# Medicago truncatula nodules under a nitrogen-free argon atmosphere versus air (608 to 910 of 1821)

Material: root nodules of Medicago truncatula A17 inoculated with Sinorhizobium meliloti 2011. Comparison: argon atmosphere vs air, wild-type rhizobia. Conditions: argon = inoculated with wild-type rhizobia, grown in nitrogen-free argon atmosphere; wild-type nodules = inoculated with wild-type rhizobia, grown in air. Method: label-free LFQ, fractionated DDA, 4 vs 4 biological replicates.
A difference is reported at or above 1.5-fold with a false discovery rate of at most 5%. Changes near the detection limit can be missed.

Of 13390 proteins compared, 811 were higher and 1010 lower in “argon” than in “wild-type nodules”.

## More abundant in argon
25492105 Peroxidase; 2.1-fold, 4/4 agree
11442573 Cytosolic aldehyde dehydrogenase; 2.1-fold, 4/4 agree
A0A072V8I6 Putative carboxylesterase; 2.1-fold, 4/4 agree
25486318 FAD-binding berberine family protein; 2.1-fold, 4/4 agree
25481906 Sulfate transporter-like protein; 2.1-fold, 4/4 agree
25498652 Laccase; 2.1-fold, 4/4 agree
11421556 Putative hexosyltransferase; 2.1-fold, 4/4 agree
25500074 Patatin; 2.1-fold, 4/4 agree
11413832 Peroxidase; 2.1-fold, 4/4 agree
CYP83E9 Cytochrome P450 family 71 protein; 2.1-fold, 4/4 agree
MTR_4g091570 G-type lectin S-receptor-like Serine/Threonine-kinase; 2.1-fold, 4/4 agree
11418015 Receptor-like serine/threonine-protein kinase; 2.1-fold, 4/4 agree
11440804 LRR receptor-like kinase; 2.1-fold, 4/4 agree
11439998 Putative transcription factor C2H2 family; 2.1-fold, 4/4 agree
A0A072VU01 Putative stress up-regulated Nod 19; 2.1-fold, 4/4 agree
25499001 Peptide/nitrate transporter; 2.1-fold, 4/4 agree
25498066 Putative FMN-binding split barrel, cellular repressor of E1A-stimulated protein (CREG); 2.1-fold, 4/4 agree
11428132 Chitinase; 2.1-fold, 4/4 agree
G7IRJ1 Cellulose synthase H1-like protein; 2.1-fold, 4/4 agree
11440461 Peroxidase; 2.1-fold, 4/4 agree
A0A072VNK7 Glutathione S-transferase, amino-terminal domain protein; 2.1-fold, 4/4 agree
HPD 4-hydroxyphenylpyruvate dioxygenase; 2.1-fold, 4/4 agree
11423304 NADP-dependent glyceraldehyde-3-phosphate dehydrogenase; 2.1-fold, 4/4 agree
11437786 Dirigent protein; 2.1-fold, 3/3 agree
ID:35934860 Putative cytochrome c from Sinorhizobium meliloti; 2.1-fold, 4/4 agree
25488210 Putative EGF-like calcium-binding domain, PA domain-containing protein; 2.1-fold, 4/4 agree
11418281 NADPH:quinone oxidoreductase-like protein; 2.1-fold, 4/4 agree
11431609 Long-chain acyl-CoA synthetase; 2.1-fold, 4/4 agree
25487349 Thioredoxin; 2.1-fold, 4/4 agree
11426756 Disease resistance protein (TIR-NBS-LRR class); 2-fold, 4/4 agree
A0A072V1I2 Expansin; 2-fold, 4/4 agree
25484392 Cellulose synthase-like protein D3; 2-fold, 4/4 agree
NSP1 Protein NODULATION SIGNALING PATHWAY 1; 2-fold, 4/4 agree
ID:35937710 hypothetical protein from Sinorhizobium meliloti; 2-fold, 4/4 agree
25497578 PLC-like phosphodiesterase superfamily protein; 2-fold, 4/4 agree
A0A072TVC4 Pirin-like plant protein; 2-fold, 4/4 agree
25500056 2OG-Fe(II) oxygenase family oxidoreductase; 2-fold, 4/4 agree
A0A072V0H6 Methylesterase; 2-fold, 4/4 agree
11429397 GDP-mannose 4,6 dehydratase-like protein; 2-fold, 4/4 agree
MLO1 MLO-like protein; 2-fold, 4/4 agree
25493193 Cytochrome P450 family 71 protein; 2-fold, 4/4 agree
11429631 Drug resistance transporter-like ABC domain protein; 2-fold, 4/4 agree
25485381 Plant basic secretory protein (BSP) family protein; 2-fold, 4/4 agree
25497892 GDSL-like lipase/acylhydrolase; 2-fold, 4/4 agree
11428919 Glycosyltransferase; 2-fold, 4/4 agree
lppB Lipoprotein precursor from Sinorhizobium meliloti; 2-fold, 4/4 agree
11406664 Glycosyltransferase; 2-fold, 4/4 agree
11437047 Glutathione S-transferase, amino-terminal domain protein; 2-fold, 4/4 agree
G7JFN2 Cinnamoyl-CoA reductase; 2-fold, 4/4 agree
G7JY00 Putative ureide permease; 2-fold, 4/4 agree
25486026 GDSL-like lipase/acylhydrolase; 2-fold, 4/4 agree
11437516 Phospholipase D; 2-fold, 4/4 agree
G7KWC4 Dirigent protein; 2-fold, 4/4 agree
11413539 2OG-Fe(II) oxygenase family oxidoreductase; 2-fold, 4/4 agree
MTR_0078s0190 Glycosyltransferase; 2-fold, 4/4 agree
25492254 Bifunctional nitrilase/nitrile hydratase NIT4B; 2-fold, 4/4 agree
PRX2 Peroxidase; 2-fold, 4/4 agree
11407910 Dual-specificity kinase domain protein; 2-fold, 4/4 agree
11417860 Fructan exohydrolase; 2-fold, 4/4 agree
25493586 Potassium transporter; 2-fold, 4/4 agree
11430304 Glycosyltransferase; 2-fold, 4/4 agree
11426135 Polyketide cyclase/dehydrase and lipid transporter; 2-fold, 4/4 agree
25489677 Serine/Threonine-kinase SAPK1-like protein; 2-fold, 4/4 agree
11405860 Tyrosine kinase family protein; 2-fold, 4/4 agree
11411259 DUF538 family protein; 2-fold, 4/4 agree
aoc Allene oxide cyclase; 2-fold, 4/4 agree
G7IK45 NAD(P)H:quinone oxidoreductase, type IV protein; 2-fold, 4/4 agree
11413175 2-hydroxyisoflavanone dehydratase; 2-fold, 4/4 agree
G7KBG3 Dihydrofolate reductase-like protein; 2-fold, 4/4 agree
11419743 isoflavone 7-O-methyltransferase; 2-fold, 4/4 agree
25485961 Pmr5/Cas1p GDSL/SGNH-like acyl-esterase family protein; 2-fold, 4/4 agree
25484511 4,5-DOPA dioxygenase extradiol-like protein; 2-fold, 4/4 agree
CYP81E7 Isoflavone 2'-hydroxylase; 2-fold, 4/4 agree
A2Q2Z0 Putative S-adenosyl-L-methionine-dependent methyltransferase; 2-fold, 4/4 agree
11443840 Polygalacturonase-inhibiting protein, putative; 2-fold, 4/4 agree
25489346 NAD(P)-binding rossmann-fold protein; 2-fold, 4/4 agree
11433182 Kinase 1B; 2-fold, 4/4 agree
11426528 Exostosin family protein; 2-fold, 4/4 agree
aatB Aspartate aminotransferase B from Sinorhizobium meliloti; 2-fold, 4/4 agree
25494052 Glycosyltransferase; 2-fold, 4/4 agree
MTR_8g020290 Disease resistance protein (TIR-NBS-LRR class), putative; 2-fold, 4/4 agree
11416976 Matrix metalloproteinase; 2-fold, 4/4 agree
11430756 Putative Gnk2-like domain-containing protein; 1.9-fold, 4/4 agree
11411049 Fumarylacetoacetase; 1.9-fold, 4/4 agree
11445692 Nodulin-like protein; 1.9-fold, 4/4 agree
11421956 CAP, cysteine-rich secretory protein, antigen 5; 1.9-fold, 4/4 agree
25495224 Putative glycosyltransferase; 1.9-fold, 4/4 agree
Araf1 Alpha-L-arabinofuranosidase; 1.9-fold, 4/4 agree
25492519 Protein phosphatase 2C family protein; 1.9-fold, 4/4 agree
G7KMF5 Cysteine-rich receptor-kinase-like protein; 1.9-fold, 4/4 agree
25482303 Wall-associated receptor kinase-like protein; 1.9-fold, 4/4 agree
G7J4Z9 Beta-galactosidase; 1.9-fold, 4/4 agree
G7L1V8 Aldo/keto reductase family oxidoreductase; 1.9-fold, 4/4 agree
25494521 Pathogenesis-related thaumatin family protein; 1.9-fold, 4/4 agree
aroQ Putative 3-dehydroquinate dehydratase from Sinorhizobium meliloti; 1.9-fold, 4/4 agree
25491534 Glutathione S-transferase, amino-terminal domain protein; 1.9-fold, 4/4 agree
11446388 Pectinesterase; 1.9-fold, 4/4 agree
25487043 Glutathione S-transferase, amino-terminal domain protein; 1.9-fold, 4/4 agree
G7LFV1 Receptor-like serine/threonine-protein kinase; 1.9-fold, 4/4 agree
MTR_3g086020 Anthranilate N-benzoyltransferase; 1.9-fold, 4/4 agree
25482640 2OG-Fe(II) oxygenase family oxidoreductase; 1.9-fold, 4/4 agree
11435929 1-aminocyclopropane-1-carboxylate oxidase; 1.9-fold, 4/4 agree
11435864 Cytochrome P450 family protein; 1.9-fold, 4/4 agree
11416329 Putative tRNA (Guanosine(18)-2-O)-methyltransferase; 1.9-fold, 4/4 agree
25485156 LRR/extensin 2; 1.9-fold, 4/4 agree
11421498 Putative amino acid transporter, transmembrane domain-containing protein; 1.9-fold, 4/4 agree
G7JLL1 Pathogenesis-related protein bet V I family protein; 1.9-fold, 4/4 agree
11409009 2OG-Fe(II) oxygenase family oxidoreductase; 1.9-fold, 4/4 agree
25489558 Myosin heavy chain kinase B-like protein; 1.9-fold, 3/3 agree
G7JAR7 Serine hydroxymethyltransferase; 1.9-fold, 4/4 agree
11429569 Phenazine biosynthesis PhzC/PhzF family protein; 1.9-fold, 4/4 agree
A0A072VAF0 Protein DETOXIFICATION; 1.9-fold, 4/4 agree
11445302 L-type lectin-domain receptor kinase IX.1; 1.9-fold, 4/4 agree
25494678 2OG-Fe(II) oxygenase family oxidoreductase; 1.9-fold, 4/4 agree
11413046 Dirigent protein; 1.9-fold, 4/4 agree
11433619 LURP-one-like protein; 1.9-fold, 4/4 agree
25502278 Plant invertase/pectin methylesterase inhibitor; 1.9-fold, 4/4 agree
25487273 Calcium-binding EF-hand protein; 1.9-fold, 4/4 agree
G7JTA1 Choline monooxygenase; 1.9-fold, 4/4 agree
11417975 Putative cytokinin 7-beta-glucosyltransferase; 1.9-fold, 4/4 agree
25485266 Cysteine-rich receptor-kinase-like protein; 1.9-fold, 4/4 agree
11435891 Calcium-dependent lipid-binding (CaLB domain) family protein; 1.9-fold, 4/4 agree
MTR_5g013260 FAD/NAD(P)-binding oxidoreductase family protein; 1.9-fold, 4/4 agree
G7KQ17 Germin-like protein; 1.9-fold, 4/4 agree
11420203 Chitinase; 1.9-fold, 4/4 agree
G7JTG2 1-O-acylglucose:anthocyanin acyltransferase; 1.9-fold, 4/4 agree
G7IW36 PTI1-like tyrosine-kinase; 1.9-fold, 4/4 agree
11422123 Cysteine-rich RLK (Receptor-like kinase) protein; 1.9-fold, 4/4 agree
MTR_4g036150 Zinc-binding dehydrogenase family oxidoreductase; 1.9-fold, 4/4 agree
11418054 Glutathione S-transferase, amino-terminal domain protein; 1.9-fold, 4/4 agree
11412700 Non-specific serine/threonine protein kinase; 1.9-fold, 4/4 agree
G7J632 Lipoxygenase; 1.9-fold, 4/4 agree
11412497 Glucan endo-1,3-beta-glucosidase, basic protein; 1.9-fold, 4/4 agree
G7IQZ2 LRR receptor-like kinase; 1.9-fold, 4/4 agree
11407177 ADP-ribosylation factor GTPase-activating AGD12-like protein; 1.8-fold, 4/4 agree
11442492 Putative 7-deoxyloganetin glucosyltransferase; 1.8-fold, 4/4 agree
11416366 Putative triacylglycerol lipase; 1.8-fold, 4/4 agree
25491636 Pectinesterase; 1.8-fold, 4/4 agree
25490374 Carboxypeptidase; 1.8-fold, 4/4 agree
G7L362 Caffeic acid O-methyltransferase; 1.8-fold, 4/4 agree
11418994 LysM type receptor kinase; 1.8-fold, 4/4 agree
11412374 Malic enzyme; 1.8-fold, 4/4 agree
MTR_2g098160 Putative transcription regulator A20-like family; 1.8-fold, 4/4 agree
25500575 LRR receptor-like kinase; 1.8-fold, 4/4 agree
11428999 Homotetrameric cytidine deaminase; 1.8-fold, 4/4 agree
11410170 Peroxidase; 1.8-fold, 4/4 agree
MTR_7g009820 Polyvinylalcohol dehydrogenase-like protein; 1.8-fold, 4/4 agree
25500804 1-aminocyclopropane-1-carboxylate oxidase-like protein; 1.8-fold, 4/4 agree
MTR_5g096820 Galactinol-raffinose galactosyltransferase; 1.8-fold, 4/4 agree
MTR_6g084910 Cytochrome P450 family protein; 1.8-fold, 4/4 agree
25500880 Gibberellin 2-beta-dioxygenase; 1.8-fold, 4/4 agree

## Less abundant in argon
mfd putative transcription-repair coupling factor (TRCF) protein from Sinorhizobium meliloti; 2-fold, 4/4 agree
ID:35965664 hypothetical protein from Sinorhizobium meliloti; 2-fold, 4/4 agree
MTR_3g055480 Calmodulin-like protein 6b from Medicago truncatula; 2-fold, 4/4 agree
ID:35935158 Glycerone kinase from Sinorhizobium meliloti; 2-fold, 4/4 agree
25487054 Nicotianamine synthase from Medicago truncatula; 2-fold, 4/4 agree
MTR_2g104570 Nodule Cysteine-Rich (NCR) secreted peptide from Medicago truncatula; 2-fold, 4/4 agree
ID:35965303 Putative sensor histidine kinase from Sinorhizobium meliloti; 2-fold, 4/4 agree
ID:35966420 Putative hemolysin protein from Sinorhizobium meliloti; 2-fold, 4/4 agree
glgP putative glycogen phosphorylase from Sinorhizobium meliloti; 2-fold, 4/4 agree
ID:35967888 hypothetical protein from Sinorhizobium meliloti; 2-fold, 4/4 agree
kpsF3 Putative arabinose 5-phosphate isomerase from Sinorhizobium meliloti; 2-fold, 4/4 agree
ctrA Cell cycle transcriptional regulator CtrA,autoregulated,response regulator from Sinorhizobium meliloti; 2-fold, 4/4 agree
ID:35967204 Putative salicylate hydroxylase from Sinorhizobium meliloti; 2-fold, 4/4 agree
chpT Putative histidine phosphotransferase from Sinorhizobium meliloti; 2-fold, 4/4 agree
11436354 F-box and wd40 domain protein, putative from Medicago truncatula; 2-fold, 4/4 agree
metG putative methionyl-tRNA synthetase from Sinorhizobium meliloti; 2-fold, 4/4 agree
ID:35967339 putative transmembrane protein from Sinorhizobium meliloti; 2-fold, 4/4 agree
ID:35967257 hypothetical protein from Sinorhizobium meliloti; 2-fold, 4/4 agree
dppB1 Oligopeptide ABC transporter,permease component from Sinorhizobium meliloti; 2-fold, 4/4 agree
ID:35966315 hypothetical protein from Sinorhizobium meliloti; 2-fold, 4/4 agree
fixC FixC oxidoreductase from Sinorhizobium meliloti; 2-fold, 4/4 agree
atpF putative ATP synthase B chain transmembrane protein from Sinorhizobium meliloti; 2-fold, 4/4 agree
ID:35973118 Transcription regulator GntR family from Sinorhizobium meliloti; 2-fold, 4/4 agree
ID:35936485 Putative small heat shock protein,hsp20 family from Sinorhizobium meliloti; 2-fold, 4/4 agree
ID:35967657 Putative carbohydrate kinase from Sinorhizobium meliloti; 2-fold, 2/2 agree
aarF putative ubiquinone biosynthesis protein from Sinorhizobium meliloti; 2-fold, 4/4 agree
G7JSS8 ABC transporter B family protein from Medicago truncatula; 2-fold, 4/4 agree
11408596 Kinase interacting (KIP1-like) family protein from Medicago truncatula; 2-fold, 4/4 agree
agpD ABC-type alpha-galactoside transport system,duplicated ATPase component from Sinorhizobium meliloti; 2-fold, 4/4 agree
metA putative homoserine O-succinyltransferase from Sinorhizobium meliloti; 2-fold, 4/4 agree
mtlK putative mannitol 2-dehydrogenase from Sinorhizobium meliloti; 2-fold, 4/4 agree
MTR_4g094360 WAT1-related protein from Medicago truncatula; 2-fold, 4/4 agree
ID:35917217 hypothetical protein from Sinorhizobium meliloti; 2-fold, 4/4 agree
11443962 AN1-like zinc finger protein from Medicago truncatula; 2-fold, 3/3 agree
aroK Putative shikimate kinase I from Sinorhizobium meliloti; 2-fold, 4/4 agree
accD putative acetyl-coenzyme A carboxylase carboxyl transferase subunit beta protein from Sinorhizobium meliloti; 2-fold, 4/4 agree
ID:35966542 putative transcriptional regulator from Sinorhizobium meliloti; 2-fold, 4/4 agree
ID:35918816 Hypothetical protein from Sinorhizobium meliloti; 2-fold, 4/4 agree
ID:35919887 oxidoreductase from Sinorhizobium meliloti; 2-fold, 4/4 agree
ID:35966621 Putative glycosyltransferase transmembrane protein from Sinorhizobium meliloti; 2-fold, 4/4 agree
G7I408 Group 1 family glycosyltransferase from Medicago truncatula; 2-fold, 3/3 agree
ID:35967124 putative transmembrane protein from Sinorhizobium meliloti; 2-fold, 2/2 agree
ID:35966356 Putative MRP-related protein from Sinorhizobium meliloti; 2-fold, 4/4 agree
rluC putative ribosomal large subunit pseudouridine synthase C from Sinorhizobium meliloti; 2-fold, 4/4 agree
yqgF Putative Holliday junction resolvase from Sinorhizobium meliloti; 2-fold, 4/4 agree
ID:35965819 Putative transcriptional regulator from Sinorhizobium meliloti; 2-fold, 4/4 agree
rplB putative 50S ribosomal protein L2 from Sinorhizobium meliloti; 2-fold, 4/4 agree
ID:35968697 hypothetical protein from Sinorhizobium meliloti; 2-fold, 4/4 agree
25479999 Embryo-specific protein from Medicago truncatula; 2-fold, 2/2 agree
glyS putative glycyl-tRNA synthetase beta chain from Sinorhizobium meliloti; 2-fold, 4/4 agree
ID:35968508 hypothetical protein from Sinorhizobium meliloti; 2-fold, 4/4 agree
ID:35968936 putative transmembrane protein from Sinorhizobium meliloti; 2-fold, 4/4 agree
11420825 Carboxyl-terminal peptidase from Medicago truncatula; 2-fold, 3/3 agree
hslO 33 kDa chaperonin,Hsp33 protein from Sinorhizobium meliloti; 2-fold, 4/4 agree
actP2 Cu2+-exporting ATPase from Sinorhizobium meliloti; 2-fold, 4/4 agree
lpxK Putative tetraacyldisaccharide 4-kinase from Sinorhizobium meliloti; 2-fold, 4/4 agree
argH1 putative argininosuccinate lyase asal protein from Sinorhizobium meliloti; 2-fold, 4/4 agree
ID:35936243 Putative nitrate transport protein from Sinorhizobium meliloti; 2-fold, 4/4 agree
ID:35967429 Hypothetical protein from Sinorhizobium meliloti; 2-fold, 4/4 agree
ID:35973077 putative transmembrane protein from Sinorhizobium meliloti; 2-fold, 4/4 agree
G7LIZ2 Lipoxygenase from Medicago truncatula; 2-fold, 4/4 agree
11432679 Putative aminoacyltransferase, E1 ubiquitin-activating enzyme from Medicago truncatula; 2-fold, 3/3 agree
11424765 DS12 from 2D-PAGE of leaf protein, putative from Medicago truncatula; 2-fold, 4/4 agree
ID:35968101 hypothetical protein from Sinorhizobium meliloti; 2-fold, 4/4 agree
ID:35967145 Hypothetical protein from Sinorhizobium meliloti; 2-fold, 4/4 agree
ID:35966434 hypothetical protein from Sinorhizobium meliloti; 2-fold, 4/4 agree
cobH putative precorrin-8X methylmutase from Sinorhizobium meliloti; 2-fold, 4/4 agree
pcaQ Transcription activator,LysR family from Sinorhizobium meliloti; 2-fold, 4/4 agree
cls Putative cardiolipin synthetase transmembrane protein from Sinorhizobium meliloti; 2-fold, 4/4 agree
25483583 Fatty acyl-CoA reductase from Medicago truncatula; 2-fold, 4/4 agree
ID:35916766 Transcriptional regulator,LysR family from Sinorhizobium meliloti; 2-fold, 4/4 agree
11429398 Putative thiosulfate sulfurtransferase from Medicago truncatula; 1.9-fold, 4/4 agree
ID:35916429 hypothetical protein from Sinorhizobium meliloti; 1.9-fold, 4/4 agree
pdhB Pyruvate dehydrogenase E1 component beta subunit from Sinorhizobium meliloti; 1.9-fold, 4/4 agree
putA Bifunctional: proline dehydrogenase and delta-1-pyrroline-5-carboxylate dehydrogenase from Sinorhizobium meliloti; 1.9-fold, 4/4 agree
25481879 Flowering-promoting factor-like protein from Medicago truncatula; 1.9-fold, 4/4 agree
leuD putative 3-isopropylmalate dehydratase small subunit from Sinorhizobium meliloti; 1.9-fold, 4/4 agree
ID:35935479 Diguanylate cyclase/phosphodiesterase from Sinorhizobium meliloti; 1.9-fold, 4/4 agree
ID:35969144 Putative arginine ABC transporter,ATP-binding component from Sinorhizobium meliloti; 1.9-fold, 4/4 agree
ligA putative DNA ligase from Sinorhizobium meliloti; 1.9-fold, 4/4 agree
25502038 Carboxy-terminal region remorin from Medicago truncatula; 1.9-fold, 4/4 agree
ID:35965256 Putative septum formation Maf-like protein from Sinorhizobium meliloti; 1.9-fold, 4/4 agree
25499489 BEL1-related homeotic protein from Medicago truncatula; 1.9-fold, 4/4 agree
ID:35968704 hypothetical protein,contains a peptidyl-prolyl cis-trans isomerase signature from Sinorhizobium meliloti; 1.9-fold, 4/4 agree
rnk1 Putative regulator of nucleoside diphosphate kinase from Sinorhizobium meliloti; 1.9-fold, 4/4 agree
11444621 NAD(P)H dehydrogenase B2 from Medicago truncatula; 1.9-fold, 4/4 agree
25483712 Transmembrane protein, putative from Medicago truncatula; 1.9-fold, 4/4 agree
hpt putative hypoxanthine phosphoribosyltransferase from Sinorhizobium meliloti; 1.9-fold, 4/4 agree
ID:35965630 putative transmembrane protein from Sinorhizobium meliloti; 1.9-fold, 4/4 agree
11432626 Eukaryotic aspartyl protease family protein from Medicago truncatula; 1.9-fold, 4/4 agree
25500932 Potassium efflux antiporter from Medicago truncatula; 1.9-fold, 4/4 agree
nuoI putative NADH-ubiquinone oxidoreductase chain I from Sinorhizobium meliloti; 1.9-fold, 4/4 agree
purL putative phosphoribosylformyl glycinamidine synthetase II from Sinorhizobium meliloti; 1.9-fold, 4/4 agree
parA putative chromosome partitioning protein ParA from Sinorhizobium meliloti; 1.9-fold, 4/4 agree
ID:35935102 Putative opine dehydrogenase from Sinorhizobium meliloti; 1.9-fold, 4/4 agree
ID:35965271 Putative NADH dehydrogenase/NAD from Sinorhizobium meliloti; 1.9-fold, 4/4 agree
ID:35967754 Amino acid transport system permease from Sinorhizobium meliloti; 1.9-fold, 4/4 agree
MTR_4g056360 Legume lectin beta domain protein from Medicago truncatula; 1.9-fold, 4/4 agree
ID:35973073 Conserved hypothetical transmembrane protein,signal peptide,may be involved in a late step of protoheme IX synthesis from Sinorhizobium meliloti; 1.9-fold, 4/4 agree
ID:35967283 hypothetical protein from Sinorhizobium meliloti; 1.9-fold, 4/4 agree
trmB Putative tRNA (guanine-N(7)-)-methyltransferase from Sinorhizobium meliloti; 1.9-fold, 4/4 agree
A0A072TUA9 ATP-binding microtubule motor family protein from Medicago truncatula; 1.9-fold, 4/4 agree
ID:35967702 hypothetical protein,signal peptide from Sinorhizobium meliloti; 1.9-fold, 4/4 agree
ID:35968984 hypothetical protein from Sinorhizobium meliloti; 1.9-fold, 4/4 agree
ubiG Putative 3-demethylubiquinone-9 3-methyltransferase from Sinorhizobium meliloti; 1.9-fold, 4/4 agree
MTR_3g436500 Nodule Cysteine-Rich (NCR) secreted peptide from Medicago truncatula; 1.9-fold, 4/4 agree
11415678 Putative universal stress protein A from Medicago truncatula; 1.9-fold, 4/4 agree
agpC ABC-type alpha-galactoside transport system,permease component from Sinorhizobium meliloti; 1.9-fold, 4/4 agree
ntrX putative nitrogen regulation protein from Sinorhizobium meliloti; 1.9-fold, 4/4 agree
ID:35967913 Putative mechanosensitive ion channel family protein from Sinorhizobium meliloti; 1.9-fold, 4/4 agree
ID:35973340 Putative amino-acid transport system permease ABC transporter from Sinorhizobium meliloti; 1.9-fold, 3/3 agree
ID:35968685 Hypothetical protein from Sinorhizobium meliloti; 1.9-fold, 4/4 agree
prmA Putative ribosomal protein L11 methyltransferase from Sinorhizobium meliloti; 1.9-fold, 4/4 agree
ID:35922155 hypothetical protein from Sinorhizobium meliloti; 1.9-fold, 2/2 agree
MTR_7g077350 Trypsin inhibitor, putative from Medicago truncatula; 1.9-fold, 4/4 agree
ID:35935241 putative acriflavine family protein from Sinorhizobium meliloti; 1.9-fold, 2/2 agree
ppx1 Putative exopolyphosphatase from Sinorhizobium meliloti; 1.9-fold, 4/4 agree
11435155 Zinc finger CCCH domain protein from Medicago truncatula; 1.9-fold, 4/4 agree
ID:35935615 Putative transcriptional regulator from Sinorhizobium meliloti; 1.9-fold, 4/4 agree
fixB FixB electron transfer flavoprotein alpha chain from Sinorhizobium meliloti; 1.9-fold, 4/4 agree
11426557 Plant/F17O14-7 protein from Medicago truncatula; 1.9-fold, 4/4 agree
lldD Putative L-lactate dehydrogenase (cytochrome) protein from Sinorhizobium meliloti; 1.9-fold, 4/4 agree
11443124 Heat shock 70 kDa protein from Medicago truncatula; 1.9-fold, 4/4 agree
ID:35968983 hypothetical protein from Sinorhizobium meliloti; 1.9-fold, 4/4 agree
ID:35968763 Hypothetical protein from Sinorhizobium meliloti; 1.9-fold, 4/4 agree
25500026 Glycosyltransferase from Medicago truncatula; 1.9-fold, 4/4 agree
ID:35934556 Hypothetical protein from Sinorhizobium meliloti; 1.9-fold, 4/4 agree
fixJ FixJ response regulator from Sinorhizobium meliloti; 1.9-fold, 4/4 agree
fabF2 putative 3-oxoacyl-ACP synthase II from Sinorhizobium meliloti; 1.9-fold, 4/4 agree
11416326 DUF1336 family protein from Medicago truncatula; 1.9-fold, 4/4 agree
mucR Transcriptional regulator of exopolysaccharide biosynthesis from Sinorhizobium meliloti; 1.9-fold, 4/4 agree
pheAa Putative chorismate mutase from Sinorhizobium meliloti; 1.9-fold, 4/4 agree
trpD putative anthranilate phosphoribosyltransferase from Sinorhizobium meliloti; 1.9-fold, 4/4 agree
exsB Queuosine biosynthesis protein,probable succinoglycan biosynthesis regulator from Sinorhizobium meliloti; 1.9-fold, 4/4 agree
ID:35973224 putative signal peptide protein from Sinorhizobium meliloti; 1.9-fold, 4/4 agree
G7JZ34 Ureide permease-like protein from Medicago truncatula; 1.9-fold, 4/4 agree
11426534 Brassinosteroid insensitive 1-associated receptor kinase from Medicago truncatula; 1.9-fold, 4/4 agree
aapQ putative general L-amino acid transport permease ABC transporter from Sinorhizobium meliloti; 1.9-fold, 4/4 agree
ID:35973148 MFS-type transport protein from Sinorhizobium meliloti; 1.9-fold, 4/4 agree
trpE Anthranilate synthase from Sinorhizobium meliloti; 1.9-fold, 4/4 agree
ID:35967206 Putative hydrolase from Sinorhizobium meliloti; 1.9-fold, 4/4 agree
ID:35973235 hypothetical protein from Sinorhizobium meliloti; 1.9-fold, 4/4 agree
MTR_0054s0190 Nodule Cysteine-Rich (NCR) secreted peptide from Medicago truncatula; 1.9-fold, 4/4 agree
nadD Nicotinate-nucleotide adenylyltransferase from Sinorhizobium meliloti; 1.9-fold, 4/4 agree
ID:35936585 Hypothetical protein from Sinorhizobium meliloti; 1.9-fold, 4/4 agree
lexA Putative LexA repressor transcription regulator from Sinorhizobium meliloti; 1.9-fold, 4/4 agree
25486102 Eukaryotic aspartyl protease family protein from Medicago truncatula; 1.9-fold, 2/2 agree
ID:35973449 Putative DNA polymerase III,delta subunit from Sinorhizobium meliloti; 1.9-fold, 4/4 agree
argS putative arginyl-tRNA synthetase (arginine--tRNA ligase) from Sinorhizobium meliloti; 1.9-fold, 4/4 agree
G7JZK0 Asparagine synthetase [glutamine-hydrolyzing] from Medicago truncatula; 1.9-fold, 4/4 agree
ID:35935441 Putative transcriptional regulator from Sinorhizobium meliloti; 1.9-fold, 4/4 agree
rnd1 putative ribonuclease D from Sinorhizobium meliloti; 1.9-fold, 4/4 agree